# Chlorocebus sabaeus NUDCD1, NudC domain containing 1 [A0A0D9RGW2]

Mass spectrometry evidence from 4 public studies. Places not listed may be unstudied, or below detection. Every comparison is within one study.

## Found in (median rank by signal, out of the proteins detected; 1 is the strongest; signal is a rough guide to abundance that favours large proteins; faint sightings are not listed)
- Vero E6 cells  no. 1400 of 5100 (2 studies, 1300 to 1600)
- COS-7 cells  no. 2800 of 7900 (1 study)
- Vero E6 cells (Chlorocebus sabaeus with Severe acute respiratory syndrome coronavirus 2)  no. 2200 of 4400 (3 studies, 1200 to 2300)